## GNG12 Guanine nucleotide-binding protein subunit gamma, Sus scrofa

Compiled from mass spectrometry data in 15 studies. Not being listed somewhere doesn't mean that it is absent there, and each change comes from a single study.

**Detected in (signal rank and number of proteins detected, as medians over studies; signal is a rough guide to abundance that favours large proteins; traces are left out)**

• artery	rank 490 of 2100 (1 study)
• jejunum	rank 490 of 1300 (1 study)
• jejunum (Sus scrofa domesticus with Porcine epidemic diarrhea virus)	rank 510 of 1300 (1 study)
• lung lower lobe	rank 1000 of 3200 (1 study)
• lung	rank 1200 of 4200 (2 studies)
• lung upper lobe	rank 1200 of 2900 (1 study)
• longissimus dorsi muscle	rank 1700 of 5100 (1 study)
• caudate nucleus	rank 1900 of 5100 (1 study)
• pancreas	rank 2200 of 6000 (1 study)
• anterior pituitary cells	rank 2400 of 6400 (1 study)
• cerebral cortex	rank 2800 of 4600 (1 study)
• pituitary gland	rank 3900 of 6400 (1 study)

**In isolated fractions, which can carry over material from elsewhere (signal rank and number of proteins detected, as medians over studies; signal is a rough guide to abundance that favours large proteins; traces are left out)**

• gastric parietal cells, tubulovesicles	rank 60 of 2400 (1 study)
• gastric parietal cells, stimulation-associated vesicles	rank 69 of 2400 (1 study)
• seminal plasma, extracellular vesicles	rank 140 of 1500 (4 studies, 84 to 320)
• artery, decellularized extracellular matrix	rank 440 of 2400 (1 study)

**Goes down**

• longissimus dorsi muscle of large-body Lijiang pigs | 6 months vs 0 months old, large-body Lijiang pigs | 2.2-fold (n=3)
• longissimus dorsi muscle of small-body Lijiang pigs | 6 months vs 0 months old, small-body Lijiang pigs | 2-fold (n=3)